# Cavia porcellus LTBP2, Uncharacterized protein

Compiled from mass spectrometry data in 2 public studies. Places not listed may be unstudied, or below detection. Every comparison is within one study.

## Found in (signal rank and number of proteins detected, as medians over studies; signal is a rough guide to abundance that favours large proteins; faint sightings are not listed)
sclera | #480 of 6100 (1 study)
choroid | #3300 of 6700 (1 study)

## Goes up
aortic constriction plus isoproterenol heart failure vs sham control [left ventricle free wall of guinea pig hearts]: 2.5x (n=4)